== Proteome of stationary-phase Pseudomonas aeruginosa strain C grown in Mueller–Hinton broth (rows 1–433 of 1733) ==

This sample is whole Pseudomonas aeruginosa cells grown overnight to stationary phase in cation-adjusted Mueller–Hinton broth and collected before tobramycin treatment. Strain C is one of three strains studied: the laboratory strain PAO1 and two clinical isolates from chronic venous leg ulcers. The strain's identity was not specified. Proteins were quantified by label-free shotgun proteomics.

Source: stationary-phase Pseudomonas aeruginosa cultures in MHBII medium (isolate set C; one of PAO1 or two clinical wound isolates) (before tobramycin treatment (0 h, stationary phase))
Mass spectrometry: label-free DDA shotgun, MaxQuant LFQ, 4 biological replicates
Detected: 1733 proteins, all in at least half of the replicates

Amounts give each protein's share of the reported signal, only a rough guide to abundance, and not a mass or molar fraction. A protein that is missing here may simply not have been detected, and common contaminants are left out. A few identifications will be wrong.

groEL (Chaperonin GroEL): 3.7%; tufA (Elongation factor Tu): 2.7%; oprF (Outer membrane porin F): 2.1%; fptA (Fe(3+)-pyochelin receptor): 1.9%; icmP (Insulin-cleaving metalloproteinase outer membrane protein): 1.8%; icd (Isocitrate dehydrogenase): 1.4%; hupB (DNA-binding protein HU-beta): 1.3%; fumC2 (Fumarate hydratase class II 2): 1.2%; pchE (Pyochelin synthetase PchE): 1.1%; dnaK (Chaperone protein DnaK): 1%; arcB (Ornithine carbamoyltransferase, catabolic): 0.97%; oprI (Major outer membrane lipoprotein): 0.95%; PA3309 (UspA domain-containing protein): 0.95%; rpoC (DNA-directed RNA polymerase subunit beta'): 0.95%; atpA (ATP synthase subunit alpha): 0.95%; PA3529 (Probable peroxidase): 0.91%; lpdG (Dihydrolipoyl dehydrogenase): 0.89%; fusA (Elongation factor G 1): 0.87%; hpd (4-hydroxyphenylpyruvate dioxygenase): 0.86%; aceE (Pyruvate dehydrogenase E1 component): 0.86%.
rpoB (DNA-directed RNA polymerase subunit beta): 0.85%; sucC (Succinate--CoA ligase [ADP-forming] subunit beta): 0.78%; arcA (Arginine deiminase): 0.76%; PA0459 (Probable ClpA/B protease ATP binding subunit): 0.75%; mvaT (MvaT): 0.75%; atpD (ATP synthase subunit beta): 0.67%; ahpC (Alkyl hydroperoxide reductase C): 0.67%; fliC (B-type flagellin): 0.64%; pal (Peptidoglycan-associated lipoprotein): 0.64%; gdhB (NAD-specific glutamate dehydrogenase): 0.61%; mmsA (Methylmalonate-semialdehyde dehydrogenase [acylating]): 0.6%; PA5178 (Potassium binding protein Kbp): 0.6%; rpsA (Small ribosomal subunit protein bS1): 0.6%; sucB (Dihydrolipoyllysine-residue succinyltransferase component of 2-oxoglutarate dehydrogenase complex): 0.6%; PA5312 (Probable aldehyde dehydrogenase): 0.59%; groES (Co-chaperonin GroES): 0.56%; PA2634 (Isocitrate lyase): 0.53%; oprC (Putative copper transport outer membrane porin OprC): 0.53%; PA0588 (PrkA AAA domain-containing protein): 0.53%; oprG (Outer membrane protein OprG): 0.52%.
pchF (Pyochelin synthetase PchF): 0.51%; sucA (2-oxoglutarate dehydrogenase (E1 subunit)): 0.5%; sdhA (Succinate dehydrogenase flavoprotein subunit): 0.46%; putA (Bifunctional protein PutA): 0.45%; htpG (Chaperone protein HtpG): 0.45%; davT (5-aminovalerate aminotransferase DavT): 0.44%; rplL (Large ribosomal subunit protein bL12): 0.44%; ppsA (Phosphoenolpyruvate synthase): 0.43%; sucD (Succinate--CoA ligase [ADP-forming] subunit alpha): 0.42%; gltA (Citrate synthase): 0.42%; rpsC (Small ribosomal subunit protein uS3): 0.41%; aceF (Dihydrolipoyllysine-residue acetyltransferase component of pyruvate dehydrogenase complex): 0.39%; phaF (Polyhydroxyalkanoate synthesis protein PhaF): 0.39%; PA3450 (Probable antioxidant protein): 0.39%; rplB (Large ribosomal subunit protein uL2): 0.39%; phuR (Heme/hemoglobin uptake outer membrane receptor PhuR): 0.38%; ahcY (Adenosylhomocysteinase): 0.38%; oprE (Anaerobically-induced outer membrane porin OprE): 0.38%; atoB (Acetyl-CoA acetyltransferase): 0.37%; davD (Glutarate-semialdehyde dehydrogenase): 0.37%.
bkdB (Lipoamide acyltransferase component of branched-chain alpha-keto acid dehydrogenase complex): 0.37%; PA2760 (Probable outer membrane protein): 0.37%; pnp (Polyribonucleotide nucleotidyltransferase): 0.36%; pepA (Cytosol aminopeptidase): 0.35%; PA4222 (Probable ATP-binding component of ABC transporter): 0.35%; hmgA (Homogentisate 1,2-dioxygenase): 0.35%; clpB (Chaperone protein ClpB): 0.34%; rpoA (DNA-directed RNA polymerase subunit alpha): 0.32%; chiC (Chitinase): 0.32%; glnA (Glutamine synthetase): 0.31%; pilA (Type IV major pilin protein PilA): 0.31%; acsA1 (Acetyl-coenzyme A synthetase 1): 0.31%; oprD (Porin D): 0.3%; rpsD (Small ribosomal subunit protein uS4): 0.3%; PA3001 (Glyceraldehyde-3-phosphate dehydrogenase): 0.29%; PA4223 (Probable ATP-binding component of ABC transporter): 0.29%; atpF (ATP synthase subunit b): 0.29%; rplA (Large ribosomal subunit protein uL1): 0.29%; rplJ (Large ribosomal subunit protein uL10): 0.29%; bkdA1 (2-oxoisovalerate dehydrogenase subunit alpha): 0.28%.
ilvC (Ketol-acid reductoisomerase (NADP(+))): 0.28%; PA4495 (DUF541 domain-containing protein): 0.27%; PA2553 (Probable acyl-CoA thiolase): 0.27%; rpsG (Small ribosomal subunit protein uS7): 0.27%; etfA (Electron transfer flavoprotein subunit alpha): 0.27%; PA4595 (Probable ATP-binding component of ABC transporter): 0.27%; PA1041 (Probable outer membrane protein): 0.27%; PA0962 (Probable dna-binding stress protein): 0.27%; PA1159 (Probable cold-shock protein): 0.26%; pctA (Methyl-accepting chemotaxis protein PctA): 0.26%; metK (S-adenosylmethionine synthase): 0.25%; rplD (Large ribosomal subunit protein uL4): 0.25%; ansB (Glutaminase-asparaginase): 0.25%; tsf (Elongation factor Ts): 0.24%; guaB (Inosine-5-monophosphate dehydrogenase): 0.24%; rplY (Large ribosomal subunit protein bL25): 0.24%; carB (Carbamoyl phosphate synthase large chain): 0.24%; PA0745 (Probable enoyl-CoA hydratase/isomerase): 0.23%; etfB (Electron transfer flavoprotein subunit beta): 0.23%; acnB (Aconitate hydratase B): 0.23%.
secA (Protein translocase subunit SecA): 0.23%; mmsB (3-hydroxyisobutyrate dehydrogenase): 0.23%; oprM (Outer membrane protein OprM): 0.23%; PA3040 (DUF883 domain-containing protein): 0.22%; rplO (Large ribosomal subunit protein uL15): 0.22%; rpsM (Small ribosomal subunit protein uS13): 0.22%; rpsB (Small ribosomal subunit protein uS2): 0.21%; infB (Translation initiation factor IF-2): 0.21%; rplF (Large ribosomal subunit protein uL6): 0.21%; acpP1 (Acyl carrier protein 1): 0.21%; rplE (Large ribosomal subunit protein uL5): 0.21%; rne (Ribonuclease E): 0.2%; algP (Transcriptional regulatory protein AlgP): 0.2%; glcB (Malate synthase G): 0.2%; rplM (Large ribosomal subunit protein uL13): 0.2%; accC (Biotin carboxylase): 0.19%; aspS (Aspartate--tRNA(Asp/Asn) ligase): 0.19%; idh (Isocitrate dehydrogenase): 0.19%; phhC (Aromatic-amino-acid aminotransferase): 0.19%; aspA (Aspartate ammonia-lyase): 0.19%.
rpmB (Large ribosomal subunit protein bL28): 0.19%; lpdV (Dihydrolipoyl dehydrogenase): 0.19%; adhA (Alcohol dehydrogenase): 0.18%; rplV (Large ribosomal subunit protein uL22): 0.18%; ndk (Nucleoside diphosphate kinase): 0.18%; amiE (Aliphatic amidase): 0.18%; grpE (Protein GrpE): 0.18%; ilvE (Branched-chain-amino-acid aminotransferase): 0.18%; cysB (Transcriptional regulator CysB): 0.18%; mexA (Multidrug resistance protein MexA): 0.18%; rplS (Large ribosomal subunit protein bL19): 0.18%; rplC (Large ribosomal subunit protein uL3): 0.18%; fahA (Fumarylacetoacetase): 0.17%; PA1202 (Probable hydrolase): 0.17%; pykA (Pyruvate kinase): 0.17%; PA0456 (Probable cold-shock protein): 0.17%; PA2815 (Probable acyl-CoA dehydrogenase): 0.17%; hflK (Protein HflK): 0.17%; pilF (Type IV pilus assembly protein PilF): 0.16%; spuC (Putrescine--pyruvate aminotransferase): 0.16%.
atpG (ATP synthase gamma chain): 0.16%; rplN (Large ribosomal subunit protein uL14): 0.16%; PA1053 (Glycine zipper 2TM domain-containing protein): 0.16%; hemB (Delta-aminolevulinic acid dehydratase): 0.16%; clpP2 (ATP-dependent Clp protease proteolytic subunit 2): 0.16%; rplK (Large ribosomal subunit protein uL11): 0.16%; rpsE (Small ribosomal subunit protein uS5): 0.15%; arcC (Carbamate kinase): 0.15%; gyrA (DNA gyrase subunit A): 0.15%; metY (Homocysteine synthase): 0.15%; fimV (Motility hub protein FimV): 0.15%; argG (Argininosuccinate synthase): 0.15%; nusA (Transcription termination/antitermination protein NusA): 0.15%; maeA (NAD-dependent malic enzyme): 0.15%; lptD (LPS-assembly protein LptD): 0.15%; prpD (Propionate catabolic protein PrpD): 0.15%; tktA (Transketolase): 0.15%; rpsI (Small ribosomal subunit protein uS9): 0.15%; pyrG (CTP synthase): 0.15%; PA3262 (Peptidyl-prolyl cis-trans isomerase): 0.14%.
PA4372 (Imelysin-like domain-containing protein): 0.14%; dauB (NAD(P)H-dependent anabolic L-arginine dehydrogenase DauB): 0.14%; PA5339 (RidA family protein): 0.14%; purA (Adenylosuccinate synthetase): 0.14%; rplR (Large ribosomal subunit protein uL18): 0.14%; pepN (Aminopeptidase N): 0.14%; rplX (Large ribosomal subunit protein uL24): 0.14%; fleQ (Transcriptional regulator FleQ): 0.14%; rpmC (Large ribosomal subunit protein uL29): 0.14%; PA4078 (Probable nonribosomal peptide synthetase): 0.14%; rplI (Large ribosomal subunit protein bL9): 0.14%; serA (D-3-phosphoglycerate dehydrogenase): 0.13%; prpC (Citrate synthase): 0.13%; proS (Proline--tRNA ligase): 0.13%; rplT (Large ribosomal subunit protein bL20): 0.13%; aspC (Aspartate aminotransferase): 0.13%; rpsF (Small ribosomal subunit protein bS6): 0.13%; PA0399 (Cystathionine beta-synthase): 0.13%; hflC (Protein HflC): 0.13%; dnaN (Beta sliding clamp): 0.13%.
rpsQ (Small ribosomal subunit protein uS17): 0.12%; tig (Trigger factor): 0.12%; mexB (Multidrug resistance protein MexB): 0.12%; PA5046 (Malic enzyme): 0.12%; fadB (Fatty acid oxidation complex subunit alpha): 0.12%; minD (Site-determining protein): 0.12%; fba (Fructose-bisphosphate aldolase): 0.12%; gcdH (Glutaryl-CoA dehydrogenase): 0.12%; lptF (Lipotoxon F, LptF): 0.12%; rplU (Large ribosomal subunit protein bL21): 0.12%; eno (Enolase): 0.12%; purL (Phosphoribosylformylglycinamidine synthase): 0.12%; sdhB (Succinate dehydrogenase (B subunit)): 0.12%; rplP (Large ribosomal subunit protein uL16): 0.12%; PA2667 (MvaT DNA-binding domain-containing protein): 0.12%; PA4639 (Lipoprotein): 0.12%; rpsH (Small ribosomal subunit protein uS8): 0.12%; phhB (Pterin-4-alpha-carbinolamine dehydratase): 0.12%; rplQ (Large ribosomal subunit protein bL17): 0.12%; prs (Ribose-phosphate pyrophosphokinase): 0.11%.
PA3349 (Probable chemotaxis protein): 0.11%; ftnA (Bacterial ferritin): 0.11%; acnA (Aconitate hydratase A): 0.11%; pilJ (Protein PilJ): 0.11%; opr86 (Outer membrane protein assembly factor BamA): 0.11%; leuS (Leucine--tRNA ligase): 0.11%; ppk (Polyphosphate kinase): 0.11%; guaA (GMP synthase [glutamine-hydrolyzing]): 0.11%; PA4352 (UspA domain-containing protein): 0.11%; sthA (Soluble pyridine nucleotide transhydrogenase): 0.11%; PA1833 (Probable oxidoreductase): 0.11%; PA3031 (Lipoprotein YgdI/YgdR-like SH3-like domain-containing protein): 0.11%; bkdA2 (2-oxoisovalerate dehydrogenase subunit beta): 0.1%; dacC (D-ala-D-ala-carboxypeptidase): 0.1%; PA3940 (Probable DNA binding protein): 0.1%; rpoD (RNA polymerase sigma factor RpoD): 0.1%; rpsS (Small ribosomal subunit protein uS19): 0.1%; hemL (Glutamate-1-semialdehyde 2,1-aminomutase): 0.1%; PA5061 (Poly(3-hydroxyalkanoate) granule-associated protein PhaI): 0.1%; mqo2 (Probable malate:quinone oxidoreductase 2): 0.099%.
pckA (Phosphoenolpyruvate carboxykinase (ATP)): 0.099%; rpsO (Small ribosomal subunit protein uS15): 0.099%; PA4199 (Probable acyl-CoA dehydrogenase): 0.099%; lptE (LPS-assembly lipoprotein LptE): 0.098%; PA5435 (Probable transcarboxylase subunit): 0.097%; fabG (3-oxoacyl-[acyl-carrier-protein] reductase FabG): 0.095%; pchG (Pyochelin biosynthetic protein PchG): 0.095%; PA1011 (Outer membrane protein assembly factor BamC): 0.094%; mcpN (Methyl-accepting chemotaxis protein McpN): 0.094%; PA4842 (DUF2333 family protein): 0.094%; PA3723 (Probable FMN oxidoreductase): 0.093%; PA4441 (Z-ring associated protein G): 0.091%; ubiE (Ubiquinone/menaquinone biosynthesis C-methyltransferase UbiE): 0.091%; PA0070 (Glycine zipper domain-containing protein): 0.091%; PA1288 (Probable outer membrane protein): 0.09%; tpx (Thiol peroxidase): 0.09%; cysNC (Bifunctional enzyme CysN/CysC): 0.09%; PA4423 (Penicillin-binding protein activator): 0.089%; rpsU (Small ribosomal subunit protein bS21): 0.089%; metG (Methionine--tRNA ligase): 0.089%.
PA2575 (Nitroreductase domain-containing protein): 0.089%; PA4022 (Probable aldehyde dehydrogenase): 0.088%; ribH (6,7-dimethyl-8-ribityllumazine synthase): 0.087%; alaS (Alanine--tRNA ligase): 0.086%; PA0400 (Probable cystathionine gamma-lyase): 0.086%; lon (Lon protease): 0.084%; gyrB (DNA gyrase subunit B): 0.084%; glyS (Glycine--tRNA ligase beta subunit): 0.082%; accB (Biotin carboxyl carrier protein of acetyl-CoA carboxylase): 0.082%; lysS (Lysine--tRNA ligase): 0.082%; accA (Acetyl-coenzyme A carboxylase carboxyl transferase subunit alpha): 0.081%; lpxC (UDP-3-O-acyl-N-acetylglucosamine deacetylase): 0.081%; pheT (Phenylalanine--tRNA ligase beta subunit): 0.08%; PA4431 (Ubiquinol-cytochrome c reductase iron-sulfur subunit): 0.08%; rpsJ (Small ribosomal subunit protein uS10): 0.08%; hupA (DNA-binding protein HU-alpha): 0.08%; pilQ (Fimbrial assembly protein PilQ): 0.08%; ppiD (Peptidylprolyl isomerase): 0.079%; PA2776 (FAD dependent oxidoreductase domain-containing protein): 0.079%; dapD (2,3,4,5-tetrahydropyridine-2,6-dicarboxylate N-succinyltransferase): 0.078%.
rpsL (Small ribosomal subunit protein uS12): 0.078%; PA5258 (Heme biosynthesis operon protein HemX): 0.078%; clpX (ATP-dependent Clp protease ATP-binding subunit ClpX): 0.078%; mreB (Rod shape-determining protein MreB): 0.078%; rpsR (Small ribosomal subunit protein bS18): 0.077%; ftsA (Cell division protein FtsA): 0.077%; atpC (ATP synthase epsilon chain): 0.076%; rpsP (Small ribosomal subunit protein bS16): 0.076%; valS (Valine--tRNA ligase): 0.076%; PA0833 (OmpA-like domain-containing protein): 0.075%; rpsN (Small ribosomal subunit protein uS14): 0.075%; rnr (Ribonuclease R): 0.075%; purF (Amidophosphoribosyltransferase): 0.074%; pslB (Alginate biosynthesis protein AlgA): 0.074%; PA2552 (Probable acyl-CoA dehydrogenase): 0.074%; bamB (Outer membrane protein assembly factor BamB): 0.073%; pirA (Ferric enterobactin receptor PirA): 0.073%; secB (Protein-export protein SecB): 0.073%; aruC (Succinylornithine transaminase/acetylornithine aminotransferase): 0.072%; PA4709 (Probable hemin degrading factor): 0.072%.
fadD1 (Long-chain-fatty-acid--CoA ligase): 0.071%; tolQ (Tol-Pal system protein TolQ): 0.071%; argS (Arginine--tRNA ligase): 0.071%; rho (Transcription termination factor Rho): 0.071%; PA4426 (BON domain-containing protein): 0.071%; ileS (Isoleucine--tRNA ligase): 0.07%; oprH (PhoP/Q and low Mg2+ inducible outer membrane protein H1): 0.07%; lysC (Aspartokinase): 0.069%; clpP1 (ATP-dependent Clp protease proteolytic subunit 1): 0.069%; thrS (Threonine--tRNA ligase): 0.068%; PA3731 (PspA/IM30 family protein): 0.068%; PA3613 (Xylulose 5-phosphate/Fructose 6-phosphate phosphoketolase N-terminal domain-containing protein): 0.068%; ribB (3,4-dihydroxy-2-butanone 4-phosphate synthase): 0.068%; moaB2 (Molybdenum cofactor biosynthesis protein B): 0.067%; liuD (Methylcrotonyl-CoA carboxylase, alpha-subunit (Biotin-containing)): 0.067%; rpsK (Small ribosomal subunit protein uS11): 0.066%; hutU (Urocanate hydratase): 0.066%; ppa (Inorganic pyrophosphatase): 0.066%; argH (Argininosuccinate lyase): 0.066%; thrC (Threonine synthase): 0.065%.
nuoG (NADH-quinone oxidoreductase subunit G): 0.065%; trxA (Thioredoxin): 0.065%; accD (Acetyl-coenzyme A carboxylase carboxyl transferase subunit beta): 0.065%; PA3441 (Probable molybdopterin-binding protein): 0.064%; PA1458 (Probable two-component sensor): 0.062%; PA4429 (Probable cytochrome c1): 0.062%; pheS (Phenylalanine--tRNA ligase alpha subunit): 0.062%; bamD (Outer membrane protein assembly factor BamD): 0.062%; algR (Positive alginate biosynthesis regulatory protein): 0.062%; PA3822 (Sec translocon accessory complex subunit YajC): 0.062%; fumC1 (Fumarate hydratase class II 1): 0.061%; nrdJa (Vitamin B12-dependent ribonucleotide reductase): 0.061%; pctC (Methyl-accepting chemotaxis protein PctC): 0.061%; gatA (Glutamyl-tRNA(Gln) amidotransferase subunit A): 0.06%; ftsH (ATP-dependent zinc metalloprotease FtsH): 0.06%; ppiB (Peptidyl-prolyl cis-trans isomerase): 0.06%; atpB (ATP synthase subunit a): 0.06%; pgi (Glucose-6-phosphate isomerase): 0.06%; PA3647 (Skp-like protein): 0.059%; clpA (ATP-binding protease component ClpA): 0.059%.
fur (Ferric uptake regulation protein): 0.059%; chpA (Component of chemotactic signal transduction system): 0.059%; glnK (Nitrogen regulatory protein P-II 2): 0.059%; ssb (Single-stranded DNA-binding protein): 0.059%; PA4974 (Probable outer membrane protein): 0.058%; spuI (Probable glutamine synthetase): 0.058%; PA5134 (Probable carboxyl-terminal protease): 0.058%; serS (Serine--tRNA ligase): 0.058%; PA0537 (LemA family protein): 0.058%; pepP (Aminopeptidase P): 0.057%; fadA (3-ketoacyl-CoA thiolase): 0.057%; nuoC (NADH-quinone oxidoreductase subunit C/D): 0.057%; hchA (Protein/nucleic acid deglycase HchA): 0.056%; PA2800 (VacJ family lipoprotein): 0.056%; rplW (Large ribosomal subunit protein uL23): 0.056%; infC (Translation initiation factor IF-3): 0.056%; PA3972 (Probable acyl-CoA dehydrogenase): 0.055%; putP (Sodium/proline symporter): 0.055%; PA5146 (AsmA domain-containing protein): 0.055%; mscL (Large-conductance mechanosensitive channel): 0.054%.
pagL (Lipid A deacylase PagL): 0.054%; PA0434 (TonB-dependent receptor): 0.053%; hslU (ATP-dependent protease ATPase subunit HslU): 0.053%; dnaJ (Chaperone protein DnaJ): 0.053%; PA4701 (Aminoglycoside phosphotransferase domain-containing protein): 0.053%; pslE (PslE): 0.052%; liuB (Methylcrotonyl-CoA carboxylase, beta-subunit): 0.052%; opgG (Glucans biosynthesis protein G): 0.052%; metF (Methylenetetrahydrofolate reductase): 0.052%; purB (Adenylosuccinate lyase): 0.052%; prpB (2-methylisocitrate lyase): 0.051%; PA5257 (HemY N-terminal domain-containing protein): 0.051%; hfq (RNA-binding protein Hfq): 0.051%; nrdA (Ribonucleoside-diphosphate reductase): 0.051%; glyA3 (Serine hydroxymethyltransferase 3): 0.051%; dadA1 (D-amino acid dehydrogenase 1): 0.05%; murA (UDP-N-acetylglucosamine 1-carboxyvinyltransferase): 0.049%; PA1772 (Putative 4-hydroxy-4-methyl-2-oxoglutarate aldolase): 0.049%; kfrA (KfrA): 0.049%; hcp1 (Protein hcp1): 0.049%.
PA1789 (UspA domain-containing protein): 0.048%; mucD (Periplasmic serine endoprotease DegP-like): 0.048%; efp (Elongation factor P): 0.047%; vfr (cAMP-activated global transcriptional regulator Vfr): 0.047%; tal (Transaldolase): 0.046%; mliC (Membrane-bound lysozyme inhibitor of C-type lysozyme): 0.046%; PA4061 (Probable thioredoxin): 0.046%; glyQ (Glycine--tRNA ligase alpha subunit): 0.046%; ubiG (Ubiquinone biosynthesis O-methyltransferase): 0.045%; PA4489 (Alpha-2-macroglobulin homolog): 0.045%; metZ (O-succinylhomoserine sulfhydrylase): 0.045%; PA2867 (Probable chemotaxis transducer): 0.044%; PA4633 (Probable chemotaxis transducer): 0.044%; ssuD (Alkanesulfonate monooxygenase): 0.044%; PA0744 (Probable enoyl-CoA hydratase/isomerase): 0.044%; gshB (Glutathione synthetase): 0.044%; argC (N-acetyl-gamma-glutamyl-phosphate reductase): 0.044%; purC (Phosphoribosylaminoimidazole-succinocarboxamide synthase): 0.044%; algC (Phosphomannomutase/phosphoglucomutase): 0.044%; bdhA (3-hydroxybutyrate dehydrogenase): 0.044%.
galU (UTP--glucose-1-phosphate uridylyltransferase): 0.043%; cysK (Cysteine synthase): 0.043%; carA (Carbamoyl phosphate synthase small chain): 0.043%; ihfA (Integration host factor subunit alpha): 0.043%; secD (Protein translocase subunit SecD): 0.043%; zipA (Cell division protein ZipA): 0.042%; cysA (Sulfate/thiosulfate import ATP-binding protein CysA): 0.042%; fusB (Elongation factor G 2): 0.042%; betB (NAD/NADP-dependent betaine aldehyde dehydrogenase): 0.042%; PA1339 (Amino acid ABC transporter ATP binding protein): 0.041%; PA5232 (Multidrug resistance protein MdtA-like alpha-helical hairpin domain-containing protein): 0.041%; gor (Glutathione reductase): 0.041%; dapB (4-hydroxy-tetrahydrodipicolinate reductase): 0.04%; PA3848 (C4-dicarboxylate ABC transporter substrate-binding protein): 0.04%; yfiB (Outer-membrane lipoprotein YfiB): 0.04%; PA1324 (Carboxypeptidase regulatory-like domain-containing protein): 0.04%; rmlB (dTDP-glucose 4,6-dehydratase): 0.04%; rmlA (Glucose-1-phosphate thymidylyltransferase): 0.04%; PA0269 (Alkyl hydroperoxide reductase AhpD): 0.039%; osmE (Osmotically inducible lipoprotein OsmE): 0.039%.
sodA (Superoxide dismutase [Mn]): 0.039%; PA2069 (Probable carbamoyl transferase): 0.039%; nuoF (NADH-quinone oxidoreductase subunit F): 0.039%; PA3729 (Flotillin family protein): 0.038%; PA5313 (Probable pyridoxal-dependent aminotransferase): 0.038%; liuA (Putative isovaleryl-CoA dehydrogenase): 0.038%; PA0284 (DUF2292 domain-containing protein): 0.038%; fabB (Beta-ketoacyl-ACP synthase I): 0.038%; msrA (Peptide methionine sulfoxide reductase MsrA): 0.037%; gcvT2 (Glycine cleavage system protein T2): 0.037%; PA2119 (Alcohol dehydrogenase (Zn-dependent)): 0.037%; PA4793 (DUF4136 domain-containing protein): 0.037%; katA (Catalase A): 0.037%; PA3481 (Iron-sulfur cluster carrier protein): 0.037%; PA5005 (Probable carbamoyl transferase): 0.037%; topA (DNA topoisomerase 1): 0.037%; gltX (Glutamate--tRNA ligase): 0.037%; PA0317 (D-2-hydroxyglutarate dehydrogenase): 0.036%; PA0446 (CoA transferase): 0.036%; greA (Transcription elongation factor GreA): 0.036%.
PA4218 (Probable transporter): 0.036%; hom (Homoserine dehydrogenase): 0.036%; bfrB (Bacterioferritin BfrB): 0.036%; dnaA (Chromosomal replication initiator protein DnaA): 0.036%; fabZ (3-hydroxyacyl-[acyl-carrier-protein] dehydratase FabZ): 0.036%; PA1830 (SCP2 domain-containing protein): 0.035%; iscS (Cysteine desulfurase IscS): 0.035%; PA2084 (Probable asparagine synthetase): 0.035%; PA5436 (Biotin carboxylase): 0.035%; cysD (Sulfate adenylyltransferase subunit 2): 0.035%; PA0746 (Probable acyl-CoA dehydrogenase): 0.035%; folE2 (GTP cyclohydrolase 1 2): 0.035%; panB2 (3-methyl-2-oxobutanoate hydroxymethyltransferase 2): 0.035%.

The pyochelin receptor FptA is among the most abundant proteins, together with the outer-membrane protein IcmP and the iron-independent fumarase FumC2, which bacteria typically induce under iron limitation. Flagellin FliC and arginine deiminase pathway enzymes are also well represented.